**BT_2541 (P-type Ca(2+) transporter), Bacteroides thetaiotaomicron**

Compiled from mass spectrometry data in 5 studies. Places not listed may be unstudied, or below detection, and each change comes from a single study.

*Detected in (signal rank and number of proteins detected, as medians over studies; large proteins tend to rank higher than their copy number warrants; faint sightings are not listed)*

cultured cells: #760 of 1900 (4 studies, 380 to 1000)
cultured cells (Bacteroides thetaiotaomicron with Agathobacter rectalis): #830 of 2000 (1 study)

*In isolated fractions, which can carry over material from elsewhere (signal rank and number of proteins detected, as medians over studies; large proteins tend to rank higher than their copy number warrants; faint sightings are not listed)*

cultured cells, membranes: #260 of 3200 (1 study)